Plasmodium falciparum PF3D7_1367000 – Suppressor of kinetochore protein 1, putative

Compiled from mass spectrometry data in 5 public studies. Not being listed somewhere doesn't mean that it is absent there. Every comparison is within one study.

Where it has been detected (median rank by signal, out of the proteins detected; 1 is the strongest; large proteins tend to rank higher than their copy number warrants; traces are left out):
cultured cells (Plasmodium falciparum with Homo sapiens) | rank 520 of 2600 (1 study)
cultured cells | rank 870 of 3800 (2 studies, 470 to 1300)
gametocytes | rank 1000 of 4700 (1 study)
asexual blood stage (Plasmodium falciparum with Homo sapiens) | rank 1300 of 5900 (1 study)
stage V gametocytes | rank 1000 of 2300 (1 study)

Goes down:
DPL deletion vs wild type, day 12 — Plasmodium falciparum IGP2 gametocytes in cultured human red blood cells — 1.6-fold (n=4)